# TGGT1_273120 SAG-related sequence SRS30C, Toxoplasma gondii

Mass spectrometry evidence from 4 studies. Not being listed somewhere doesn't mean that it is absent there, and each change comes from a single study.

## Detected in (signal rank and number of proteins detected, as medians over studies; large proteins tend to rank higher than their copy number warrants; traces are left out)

  cultured cells [rank 840 of 2600 (1 study)]
  tachyzoites [rank 1800 of 4800 (2 studies, 850 to 2700)]

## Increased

  Toxoplasma gondii tachyzoites (RH dKU80 background) complemented with TgPRO, grown in human fibroblasts and isolated | 1% oxygen vs 21% oxygen, in parasites with wild-type TgPRO | 1.7x (n=3)
  Toxoplasma gondii tachyzoites (RH dKU80 background) complemented with TgPRO, grown in human fibroblasts and isolated | 1% oxygen vs 21% oxygen, in parasites with RNA-binding-deficient TgPRO mutant | 1.4x (n=3)